== hisH – Imidazole glycerol phosphate synthase subunit HisH in Clostridioides difficile ==

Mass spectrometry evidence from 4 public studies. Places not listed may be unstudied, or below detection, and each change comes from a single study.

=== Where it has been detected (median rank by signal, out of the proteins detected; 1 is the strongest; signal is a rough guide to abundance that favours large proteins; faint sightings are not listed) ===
spores — #690 of 1100 (1 study)
cultured cells — #990 of 1600 (3 studies, 290 to 1000)

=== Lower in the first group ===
co-culture with Agathobacter rectalis vs mono-culture, in Clostridioides difficile 630 grown anaerobically in mGAM medium: 1.9× (n=4)